**Pseudomonas aeruginosa PA1571 (Multifunctional fatty acid oxidation complex subunit alpha)**

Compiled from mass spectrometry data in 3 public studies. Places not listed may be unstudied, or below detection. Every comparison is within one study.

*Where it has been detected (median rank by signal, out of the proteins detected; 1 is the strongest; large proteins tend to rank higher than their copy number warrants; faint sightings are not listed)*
cultured cells [no. 2000 of 3300 (3 studies, 1500 to 2300)]
cultured cells (Pseudomonas aeruginosa with Pseudomonas phage phiKZ) [no. 2100 of 3300 (1 study)]

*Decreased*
carbenicillin (4 h) vs untreated 4 h control, in Pseudomonas aeruginosa clinical isolate LESB58 grown in cation-adjusted Mueller-Hinton broth: 4.5× (n=4)